## Trypanosoma cruzi TCDM_00752, SUI1 domain-containing protein [V5C0H7]

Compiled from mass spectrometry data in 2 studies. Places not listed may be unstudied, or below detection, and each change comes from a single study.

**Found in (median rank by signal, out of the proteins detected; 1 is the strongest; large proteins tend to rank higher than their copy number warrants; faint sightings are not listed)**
• cultured cells	rank 1200 of 3400 (2 studies, 1000 to 1400)
• cultured cells (Trypanosoma cruzi with Rattus norvegicus)	rank 1500 of 3100 (1 study)

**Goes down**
• Trypanosoma cruzi Sylvio X10 metacyclic trypomastigotes purified from culture vs Trypanosoma cruzi Sylvio X10 epimastigotes from axenic culture | metacyclic trypomastigotes vs epimastigotes | 2-fold (n=4)
• Trypanosoma cruzi Sylvio X10 amastigotes purified from infected H9-C2 cardiomyocyte cultures vs Trypanosoma cruzi Sylvio X10 epimastigotes from axenic culture | amastigotes vs epimastigotes | 1.9-fold (n=4)
• Trypanosoma cruzi Sylvio X10 cell culture-derived trypomastigotes from infected H9-C2 cardiomyocyte cultures vs Trypanosoma cruzi Sylvio X10 epimastigotes from axenic culture | cell-derived trypomastigotes vs epimastigotes | 1.7-fold (n=4)